## Dnal1 (Dynein axonemal light chain 1), Mus musculus [Q05A62]

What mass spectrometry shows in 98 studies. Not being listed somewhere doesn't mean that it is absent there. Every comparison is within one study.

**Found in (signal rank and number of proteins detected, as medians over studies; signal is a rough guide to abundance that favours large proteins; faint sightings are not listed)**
- sperm [#1200 of 4200 (3 studies, 820 to 1500)]
- cortex [#1500 of 6700 (1 study)]
- olfactory bulb [#1700 of 5200 (2 studies, 1600 to 1900)]
- nucleus accumbens [#1900 of 5400 (1 study)]
- testis [#2700 of 7200 (4 studies, 2500 to 7000)]
- alveolar type 2 cells [#2100 of 3700 (1 study)]
- cortical neurons [#3200 of 8600 (1 study)]
- prefrontal cortex [#2700 of 5600 (4 studies, 1900 to 3100)]
- hippocampus [#2700 of 5800 (19 studies, middle half 2400 to 3200)]
- striatum [#3100 of 6500 (5 studies, 1800 to 4000)]
- cerebral cortex [#3100 of 6500 (10 studies, middle half 2300 to 4000)]
- hypothalamus [#3100 of 6300 (5 studies, 1400 to 4400)]
- cerebellum [#3400 of 6700 (2 studies, 2300 to 4400)]
- brain [#3200 of 5800 (27 studies, middle half 2500 to 4100)]
- retina [#3700 of 6900 (2 studies, 3400 to 4000)]
- round spermatids [#3500 of 6100 (2 studies, 2900 to 4100)]
- embryonic fibroblasts [#4200 of 8900 (2 studies, 2900 to 5600)]
- corpus callosum [#3200 of 5100 (2 studies, 2800 to 3700)]
- B16-F10 cells [#3900 of 7400 (1 study)]
- thalamus [#4400 of 8800 (1 study)]
- forebrain [#4300 of 7600 (1 study)]
- spinal cord [#4300 of 6900 (1 study)]
- lung [#4300 of 6600 (3 studies, 3600 to 5600)]
- primary neurons [#6100 of 9200 (1 study)]

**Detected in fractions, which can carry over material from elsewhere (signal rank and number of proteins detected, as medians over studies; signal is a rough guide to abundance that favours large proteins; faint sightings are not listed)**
- brain microvessels, microvascular fragments [#200 of 9100 (1 study)]
- cortical neuron neurites, neurites [#1000 of 4500 (1 study)]
- cortical neuron soma, soma [#1500 of 5800 (1 study)]

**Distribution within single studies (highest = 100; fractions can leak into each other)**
- brain 100, liver 14, kidney 14
- fractions of neural stem cells: cytosol 100, whole 49
- septum 100, olfactory bulb 89, hippocampus 87, frontal cortex 83, down to cerebellum 49

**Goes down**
- allograft tumors of mouse melanoma cells grown in C57BL/6 mice; Ndufs4 knockout vs non-targeting control: 1.4x (n=4)
- testes of adult mice; Mov10l1 conditional knockout vs littermate control: 2.5x (n=5)
- testis of six-week-old male C57 mice; NHWD870 (4 mg/kg, 3 weeks) vs untreated: 1.4x (n=3)

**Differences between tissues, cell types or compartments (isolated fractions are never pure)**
- Mus musculus; cerebellum vs frontal cortex: 1.7x lower (n=8)
- Mus musculus; kidney vs brain: 7.4x lower (n=2)
- Mus musculus; liver vs brain: 7.2x lower (n=2)
- mouse neural stem cells; nucleus vs cytosol: quantified only in cytosol (n=4)